Proteome of human BT474 breast cancer cells treated with micromolar 17β-estradiol (rows 1–183 of 366)

17β-estradiol (E2) is the main female sex hormone and acts mainly through the oestrogen receptor, which BT474 breast cancer cells express. At micromolar concentrations, far above physiological levels, E2 may also bind other proteins. The study proposes the ferroptosis regulator GPX4 as one such protein. Here living BT474 cells were exposed to 20 µM E2 and their whole-cell proteome was compared with that of untreated cells by label-free mass spectrometry.

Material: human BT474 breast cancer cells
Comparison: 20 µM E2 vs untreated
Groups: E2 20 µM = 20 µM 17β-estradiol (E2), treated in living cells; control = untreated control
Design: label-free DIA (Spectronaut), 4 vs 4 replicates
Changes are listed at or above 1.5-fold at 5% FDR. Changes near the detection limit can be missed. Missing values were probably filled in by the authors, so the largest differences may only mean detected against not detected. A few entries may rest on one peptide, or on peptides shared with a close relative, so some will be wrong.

Of 6091 proteins tested, 156 were higher and 210 lower in “E2 20 µM” than in “control”.

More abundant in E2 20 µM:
S100P (Protein S100-P): 24-fold, 4/4 agree, q=8e-09; KIF5A (Kinesin heavy chain isoform 5A): 18-fold, 4/4 agree, q=0.03; AZGP1 (Zinc-alpha-2-glycoprotein): 13-fold, 4/4 agree, q=0.0006; TACC1 (Transforming acidic coiled-coil-containing protein 1): 12-fold, 4/4 agree, q=6e-06; SCGB1D2 (Secretoglobin family 1D member 2): 11-fold, 4/4 agree, q=9e-05; SEC14L2 (SEC14-like protein 2): 11-fold, 4/4 agree, q=3e-06; B2M (Beta-2-microglobulin): 7.4-fold, 4/4 agree, q=6e-06; PLA2G2A (Phospholipase A2, membrane associated): 6.8-fold, 4/4 agree, q=0.0002; LMO7 (LIM domain only protein 7): 6.7-fold, 4/4 agree, q=0.001; PHOSPHO1 (Phosphoethanolamine/phosphocholine phosphatase): 6.4-fold, 4/4 agree, q=0.0005; AKR1C2 (Aldo-keto reductase family 1 member C2): 6.3-fold, 4/4 agree, q=0.0009; ELOVL5 (Very long chain fatty acid elongase 5): 6.1-fold, 4/4 agree, q=0.0002; FKBP5 (Peptidyl-prolyl cis-trans isomerase FKBP5): 5.9-fold, 4/4 agree, q=0.04; ALOX15B (Polyunsaturated fatty acid lipoxygenase ALOX15B): 5.4-fold, 4/4 agree, q=8e-09; PNMT (Phenylethanolamine N-methyltransferase): 5.3-fold, 4/4 agree, q=6e-07; RAB3B (Ras-related protein Rab-3B): 5.1-fold, 4/4 agree, q=6e-05; CHCHD10 (Coiled-coil-helix-coiled-coil-helix domain-containing protein 10, mitochondrial): 4.7-fold, 4/4 agree, q=0.004; CA2 (Carbonic anhydrase 2): 4.4-fold, 4/4 agree, q=4e-06; MICAL2 ([F-actin]-monooxygenase MICAL2): 4-fold, 4/4 agree, q=0.007; ECM1 (Extracellular matrix protein 1): 4-fold, 4/4 agree, q=6e-05; NDRG1 (Protein NDRG1): 3.9-fold, 4/4 agree, q=2e-06; GSTA4 (Glutathione S-transferase A4): 3.8-fold, 4/4 agree, q=0.001; SMPDL3A (Cyclic GMP-AMP phosphodiesterase SMPDL3A): 3.7-fold, 4/4 agree, q=8e-05; PACSIN1 (Protein kinase C and casein kinase substrate in neurons protein 1): 3.4-fold, 4/4 agree, q=0.0002; SCD (Stearoyl-CoA desaturase): 3.3-fold, 4/4 agree, q=0.001; XPC (DNA repair protein complementing XP-C cells): 3.3-fold, 4/4 agree, q=0.0003; DDC (Aromatic-L-amino-acid decarboxylase): 3.3-fold, 4/4 agree, q=0.02.
LPIN1 (Phosphatidate phosphatase LPIN1): 3.1-fold, 4/4 agree, q=0.0001; ETNK2 (Ethanolamine kinase 2): 3.1-fold, 4/4 agree, q=6e-05; MGST3 (Glutathione S-transferase 3, mitochondrial): 3.1-fold, 4/4 agree, q=0.006; AKR1C3 (Aldo-keto reductase family 1 member C3): 3.1-fold, 4/4 agree, q=0.009; MUC1 (Mucin-1): 3-fold, 4/4 agree, q=0.001; FASN (Fatty acid synthase): 3-fold, 4/4 agree, q=2e-06; LIMCH1 (LIM and calponin homology domains-containing protein 1): 2.9-fold, 4/4 agree, q=0.001; ABHD4 ((Lyso)-N-acylphosphatidylethanolamine lipase): 2.6-fold, 4/4 agree, q=5e-05; ACSL1 (Long-chain-fatty-acid--CoA ligase 1): 2.6-fold, 4/4 agree, q=2e-06; MRI1 (Methylthioribose-1-phosphate isomerase): 2.6-fold, 4/4 agree, q=2e-05; VPS50 (Syndetin): 2.6-fold, 4/4 agree, q=0.003; KDM5A (Lysine-specific demethylase 5A): 2.5-fold, 4/4 agree, q=0.002; ALCAM (CD166 antigen): 2.5-fold, 4/4 agree, q=4e-06; GALNT6 (Polypeptide N-acetylgalactosaminyltransferase 6): 2.5-fold, 4/4 agree, q=0.005; NDUFA4 (Cytochrome c oxidase subunit NDUFA4): 2.4-fold, 4/4 agree, q=0.02; GLUL (Glutamine synthetase): 2.4-fold, 4/4 agree, q=3e-06; STAC2 (SH3 and cysteine-rich domain-containing protein 2): 2.4-fold, 4/4 agree, q=0.001; RSAD1 (Radical S-adenosyl methionine domain-containing protein 1, mitochondrial): 2.4-fold, 4/4 agree, q=0.003; FAM177A1 (Protein FAM177A1): 2.4-fold, 4/4 agree, q=0.0008; SUMF1 (Formylglycine-generating enzyme): 2.4-fold, 4/4 agree, q=0.002; DTX2 (Probable E3 ubiquitin-protein ligase DTX2): 2.3-fold, 4/4 agree, q=0.002; PNPLA2 (Patatin-like phospholipase domain-containing protein 2): 2.3-fold, 4/4 agree, q=0.0002; MID1IP1 (Mid1-interacting protein 1): 2.3-fold, 4/4 agree, q=2e-05; SAMHD1 (Deoxynucleoside triphosphate triphosphohydrolase SAMHD1): 2.3-fold, 4/4 agree, q=0.002; ABHD5 (1-acylglycerol-3-phosphate O-acyltransferase ABHD5): 2.3-fold, 4/4 agree, q=0.005; IER3IP1 (Immediate early response 3-interacting protein 1): 2.3-fold, 4/4 agree, q=0.04; GCLM (Glutamate--cysteine ligase regulatory subunit): 2.3-fold, 4/4 agree, q=4e-06.
PCDH1 (Protocadherin-1): 2.2-fold, 4/4 agree, q=0.006; FAT4 (Protocadherin Fat 4): 2.2-fold, 4/4 agree, q=0.009; SYBU (Syntabulin): 2.2-fold, 4/4 agree, q=0.006; ME1 (NADP-dependent malic enzyme): 2.2-fold, 4/4 agree, q=8e-05; GNMT (Glycine N-methyltransferase): 2.2-fold, 4/4 agree, q=0.0008; FADS2 (Acyl-CoA 6-desaturase): 2.2-fold, 4/4 agree, q=3e-05; PLIN2 (Perilipin-2): 2.2-fold, 4/4 agree, q=0.0002; SHROOM3 (Protein Shroom3): 2.2-fold, 4/4 agree, q=0.001; RABAC1 (Prenylated Rab acceptor protein 1): 2.1-fold, 4/4 agree, q=0.0009; PHB1 (Prohibitin 1): 2.1-fold, 4/4 agree, q=0.002; PPFIA1 (Liprin-alpha-1): 2.1-fold, 4/4 agree, q=6e-06; RASEF (Ras and EF-hand domain-containing protein): 2.1-fold, 4/4 agree, q=0.005; SULT1A1 (Sulfotransferase 1A1): 2.1-fold, 4/4 agree, q=9e-05; FAM219A (Protein FAM219A): 2.1-fold, 4/4 agree, q=0.006; NUCB2 (Nucleobindin-2): 2.1-fold, 4/4 agree, q=0.02; SLC25A1 (Tricarboxylate transport protein, mitochondrial): 2-fold, 4/4 agree, q=0.02; DUS1L (tRNA-dihydrouridine(16/17) synthase [NAD(P)(+)]-like): 2-fold, 4/4 agree, q=0.004; LDLR (Low-density lipoprotein receptor): 2-fold, 4/4 agree, q=0.002; G6PD (Glucose-6-phosphate 1-dehydrogenase): 2-fold, 4/4 agree, q=5e-06; MSH6 (DNA mismatch repair protein Msh6): 2-fold, 4/4 agree, q=0.0009; SARG (Specifically androgen-regulated gene protein): 2-fold, 4/4 agree, q=0.0001; DDX28 (Probable ATP-dependent RNA helicase DDX28): 2-fold, 4/4 agree, q=0.03; MVP (Major vault protein): 2-fold, 4/4 agree, q=3e-06; MAP4K4 (Mitogen-activated protein kinase kinase kinase kinase 4): 2-fold, 4/4 agree, q=2e-05; TBC1D2 (TBC1 domain family member 2A): 1.9-fold, 4/4 agree, q=0.03; GSTM1 (Glutathione S-transferase Mu 1): 1.9-fold, 4/4 agree, q=0.01; ATP6AP1 (V-type proton ATPase subunit S1): 1.9-fold, 4/4 agree, q=0.01.
PLEKHD1 (Pleckstrin homology domain-containing family D member 1): 1.9-fold, 4/4 agree, q=0.007; ACACA (Acetyl-CoA carboxylase 1): 1.9-fold, 4/4 agree, q=2e-05; TUBA4A (Tubulin alpha-4A chain): 1.9-fold, 4/4 agree, q=0.001; UGDH (UDP-glucose 6-dehydrogenase): 1.9-fold, 4/4 agree, q=2e-05; PRR15L (Proline-rich protein 15-like protein): 1.9-fold, 4/4 agree, q=0.008; HMGCS1 (Hydroxymethylglutaryl-CoA synthase, cytoplasmic): 1.9-fold, 4/4 agree, q=7e-05; KCTD21 (BTB/POZ domain-containing protein KCTD21): 1.9-fold, 4/4 agree, q=0.03; MAPKAP1 (Target of rapamycin complex 2 subunit MAPKAP1): 1.9-fold, 4/4 agree, q=0.02; PBXIP1 (Pre-B-cell leukemia transcription factor-interacting protein 1): 1.8-fold, 4/4 agree, q=0.02; MT-CO2 (Cytochrome c oxidase subunit 2): 1.8-fold, 4/4 agree, q=0.03.

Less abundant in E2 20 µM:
SKP2 (S-phase kinase-associated protein 2): 19-fold, 4/4 agree, q=0.03; NTHL1 (Endonuclease III-like protein 1): 9.1-fold, 4/4 agree, q=0.001; CCNB2 (G2/mitotic-specific cyclin-B2): 7.5-fold, 4/4 agree, q=9e-05; PGR (Progesterone receptor): 7.4-fold, 4/4 agree, q=1e-05; KIF20A (Kinesin-like protein KIF20A): 7.2-fold, 4/4 agree, q=0.005; ORC6 (Origin recognition complex subunit 6): 6.6-fold, 4/4 agree, q=0.0002; FTL (Ferritin light chain): 6.4-fold, 4/4 agree, q=0.009; CCNB1 (G2/mitotic-specific cyclin-B1): 5.8-fold, 4/4 agree, q=0.001; GFRA1 (GDNF family receptor alpha-1): 5.8-fold, 4/4 agree, q=0.0003; MIS18A (Protein Mis18-alpha): 4.9-fold, 4/4 agree, q=0.05; MUC5B (Mucin-5B): 4.8-fold, 4/4 agree, q=0.0008; OSBPL5 (Oxysterol-binding protein-related protein 5): 4.7-fold, 4/4 agree, q=0.007; UBE2C (Ubiquitin-conjugating enzyme E2 C): 4.4-fold, 4/4 agree, q=2e-05; AURKA (Aurora kinase A): 4.2-fold, 4/4 agree, q=3e-05; SLC29A1 (Equilibrative nucleoside transporter 1): 4.1-fold, 4/4 agree, q=0.0009; CDC25C (M-phase inducer phosphatase 3): 4.1-fold, 4/4 agree, q=0.001; PTP4A1 (Protein tyrosine phosphatase type IVA 1): 4.1-fold, 4/4 agree, q=0.03; NPR3 (Atrial natriuretic peptide receptor 3): 4-fold, 4/4 agree, q=0.0007; AURKB (Aurora kinase B): 3.9-fold, 4/4 agree, q=0.0002.
SKA1 (SKA complex subunit 1): 3.8-fold, 4/4 agree, q=0.0002; RACGAP1 (Rac GTPase-activating protein 1): 3.7-fold, 4/4 agree, q=0.0007; LAMB1 (Laminin subunit beta-1): 3.5-fold, 4/4 agree, q=0.002; PRR11 (Proline-rich protein 11): 3.5-fold, 4/4 agree, q=0.0003; MAP3K20 (Mitogen-activated protein kinase kinase kinase 20): 3.5-fold, 4/4 agree, q=0.002; NRF1 (Nuclear respiratory factor 1): 3.5-fold, 4/4 agree, q=0.005; NCAM2 (Neural cell adhesion molecule 2): 3.4-fold, 4/4 agree, q=0.002; DLGAP5 (Disks large-associated protein 5): 3.4-fold, 4/4 agree, q=0.003; RAD54B (DNA repair and recombination protein RAD54B): 3.4-fold, 4/4 agree, q=0.0003; TYMS (Thymidylate synthase): 3.3-fold, 4/4 agree, q=4e-05; CKAP2 (Cytoskeleton-associated protein 2): 3.3-fold, 4/4 agree, q=6e-05; GK2 (Glycerol kinase 2): 3.2-fold, 4/4 agree, q=0.003; KIF2C (Kinesin-like protein KIF2C): 3.2-fold, 4/4 agree, q=0.001; MMS22L (Protein MMS22-like): 3.1-fold, 4/4 agree, q=0.01; HELLS (Lymphoid-specific helicase): 3.1-fold, 4/4 agree, q=0.001; UBE2T (Ubiquitin-conjugating enzyme E2 T): 3.1-fold, 4/4 agree, q=6e-05; SLC27A3 (Long-chain fatty acid transport protein 3): 3-fold, 4/4 agree, q=0.006; CHTF8 (Chromosome transmission fidelity protein 8 homolog): 3-fold, 4/4 agree, q=0.0004; SPAG5 (Sperm-associated antigen 5): 3-fold, 4/4 agree, q=0.007.
PCLAF (PCNA-associated factor): 3-fold, 4/4 agree, q=2e-05; PRC1 (Protein regulator of cytokinesis 1): 2.9-fold, 4/4 agree, q=0.003; KIFC1 (Kinesin-like protein KIFC1): 2.9-fold, 4/4 agree, q=0.0002; CA8 (Carbonic anhydrase-related protein): 2.9-fold, 4/4 agree, q=0.0001; ITGB4 (Integrin beta-4): 2.8-fold, 4/4 agree, q=0.02; PBK (Lymphokine-activated killer T-cell-originated protein kinase): 2.8-fold, 4/4 agree, q=6e-06; CENPS (Centromere protein S): 2.8-fold, 4/4 agree, q=0.003; BMP7 (Bone morphogenetic protein 7): 2.7-fold, 4/4 agree, q=0.0004; MAN1A1 (Mannosyl-oligosaccharide 1,2-alpha-mannosidase IA): 2.6-fold, 4/4 agree, q=0.03; ANLN (Anillin): 2.6-fold, 4/4 agree, q=0.02; RARA (Retinoic acid receptor alpha): 2.6-fold, 4/4 agree, q=0.04; CDC45 (Cell division control protein 45 homolog): 2.6-fold, 4/4 agree, q=0.002; HAUS3 (HAUS augmin-like complex subunit 3): 2.6-fold, 4/4 agree, q=0.02; FSTL1 (Follistatin-related protein 1): 2.5-fold, 4/4 agree, q=0.005; FANCA (Fanconi anemia group A protein): 2.5-fold, 4/4 agree, q=0.01; SPDL1 (Protein Spindly): 2.5-fold, 4/4 agree, q=0.006; HAUS4 (HAUS augmin-like complex subunit 4): 2.5-fold, 4/4 agree, q=0.004; POLE2 (DNA polymerase epsilon subunit 2): 2.4-fold, 4/4 agree, q=0.0008; LIN37 (Protein lin-37 homolog): 2.4-fold, 4/4 agree, q=0.03.
NUDT15 (Nucleotide triphosphate diphosphatase NUDT15): 2.4-fold, 4/4 agree, q=0.005; WEE1 (Wee1-like protein kinase): 2.4-fold, 4/4 agree, q=0.04; RMI2 (RecQ-mediated genome instability protein 2): 2.4-fold, 4/4 agree, q=0.0002; SPC25 (Kinetochore protein Spc25): 2.4-fold, 4/4 agree, q=0.0003; SEMA3C (Semaphorin-3C): 2.3-fold, 4/4 agree, q=0.03; TWSG1 (Twisted gastrulation protein homolog 1): 2.3-fold, 4/4 agree, q=0.005; POLE (DNA polymerase epsilon catalytic subunit A): 2.3-fold, 4/4 agree, q=0.0001; PPP1R18 (Phostensin): 2.3-fold, 4/4 agree, q=0.009; DHFR (Dihydrofolate reductase): 2.3-fold, 4/4 agree, q=3e-05; RMI1 (RecQ-mediated genome instability protein 1): 2.3-fold, 4/4 agree, q=0.0002; LIG1 (DNA ligase 1): 2.3-fold, 4/4 agree, q=5e-05; WRAP53 (Telomerase Cajal body protein 1): 2.3-fold, 4/4 agree, q=0.04; RBPMS (RNA-binding protein with multiple splicing): 2.3-fold, 4/4 agree, q=0.0001; SKA2 (Spindle and kinetochore-associated protein 2): 2.3-fold, 4/4 agree, q=0.008; MEX3A (RNA-binding protein MEX3A): 2.3-fold, 4/4 agree, q=0.003; POLA2 (DNA polymerase alpha subunit B): 2.3-fold, 4/4 agree, q=3e-06; HAUS6 (HAUS augmin-like complex subunit 6): 2.3-fold, 4/4 agree, q=0.01; ADGRG1 (Adhesion G-protein coupled receptor G1): 2.3-fold, 4/4 agree, q=0.03; TK1 (Thymidine kinase, cytosolic): 2.2-fold, 4/4 agree, q=6e-06.
KPNA2 (Importin subunit alpha-1): 2.2-fold, 4/4 agree, q=5e-06; CKS1B (Cyclin-dependent kinases regulatory subunit 1): 2.2-fold, 4/4 agree, q=7e-05; NCAPG2 (Condensin-2 complex subunit G2): 2.2-fold, 4/4 agree, q=0.0005; RNF169 (E3 ubiquitin-protein ligase RNF169): 2.2-fold, 4/4 agree, q=0.008; MAD2L1 (Mitotic spindle assembly checkpoint protein MAD2A): 2.1-fold, 4/4 agree, q=8e-05; TIMELESS (Protein timeless homolog): 2.1-fold, 4/4 agree, q=5e-05; CKS2 (Cyclin-dependent kinases regulatory subunit 2): 2.1-fold, 4/4 agree, q=0.0006; PRIM2 (DNA primase large subunit): 2.1-fold, 4/4 agree, q=5e-05; CEP95 (Centrosomal protein of 95 kDa): 2.1-fold, 4/4 agree, q=0.001; DUT (Deoxyuridine 5'-triphosphate nucleotidohydrolase, mitochondrial): 2.1-fold, 4/4 agree, q=5e-06; PCGF6 (Polycomb group RING finger protein 6): 2.1-fold, 4/4 agree, q=0.03; MAT1A (S-adenosylmethionine synthase isoform type-1): 2.1-fold, 4/4 agree, q=0.007; FIGNL1 (Fidgetin-like protein 1): 2.1-fold, 4/4 agree, q=0.0002; NUF2 (Kinetochore protein Nuf2): 2.1-fold, 4/4 agree, q=3e-05; PEG10 (Retrotransposon-derived protein PEG10): 2.1-fold, 4/4 agree, q=6e-06; KIF23 (Kinesin-like protein KIF23): 2-fold, 4/4 agree, q=0.003.

Many mitotic and proliferation proteins fall, including cyclins B1 and B2, Aurora kinases A and B, UBE2C and SKP2, which fits slowed cell division under this supraphysiological dose. Several proteins usually known as androgen- or glucocorticoid-responsive rise strongly, among them AZGP1, FKBP5 and SCGB1D2, while the progesterone receptor drops, so at this dose E2 may act through more than the oestrogen receptor. Lipid enzymes such as ELOVL5, SCD, LPIN1 and ALOX15B increase, whereas ferritin light chain and GPX4 decrease.